# CHLRE_06g285401v5 Uncharacterized protein in Chlamydomonas reinhardtii

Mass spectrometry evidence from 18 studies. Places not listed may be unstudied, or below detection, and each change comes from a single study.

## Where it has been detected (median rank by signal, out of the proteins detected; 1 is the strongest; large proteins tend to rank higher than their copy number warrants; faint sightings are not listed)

- cultured cells  no. 320 of 2300 (15 studies, middle half 240 to 420)

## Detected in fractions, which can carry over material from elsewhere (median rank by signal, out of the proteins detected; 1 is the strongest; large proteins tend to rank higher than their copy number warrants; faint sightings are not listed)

- cultured cells, nucleus  no. 2 of 460 (1 study)
- culture medium  no. 54 of 450 (1 study)
- cultured cells, thylakoids  no. 500 of 2200 (1 study)